# Rhodotorula toruloides RHTO_05534 – 3,4-dihydroxy-2-butanone 4-phosphate synthase

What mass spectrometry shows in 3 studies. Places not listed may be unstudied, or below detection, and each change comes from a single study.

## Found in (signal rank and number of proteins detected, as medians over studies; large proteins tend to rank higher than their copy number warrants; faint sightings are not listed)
* cultured cells: no. 930 of 2800 (3 studies, 760 to 940)

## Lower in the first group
* 120 h stationary phase vs 48 h exponential phase — Rhodotorula toruloides cells grown on xylose in batch bioreactors — 1.8× (n=3)
* 168 h late stationary phase vs 48 h exponential phase — Rhodotorula toruloides cells grown on xylose in batch bioreactors — 1.6× (n=3)